== 2-deoxy-D-ribose 5-phosphate aldolase (dera), Danio rerio ==

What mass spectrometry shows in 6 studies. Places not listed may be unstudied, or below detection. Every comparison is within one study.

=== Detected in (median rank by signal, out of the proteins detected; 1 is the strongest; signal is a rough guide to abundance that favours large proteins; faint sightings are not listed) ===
  larval trunk; rank 330 of 5700 (1 study)
  PAC2 cells; rank 1000 of 6400 (1 study)
  liver; rank 1100 of 5200 (1 study)
  larva; rank 2400 of 6000 (1 study)
  atrium; rank 2700 of 5300 (1 study)
  ventricle; rank 2700 of 5000 (1 study)
  sperm; rank 3000 of 4700 (1 study)

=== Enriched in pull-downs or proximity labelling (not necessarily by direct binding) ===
  AHA-labeled (4 mM, 48 h) vs unlabeled control [BONCAT (DBCO-agarose click) pull-downs from whole zebrafish larvae]: 5.7× (n=3)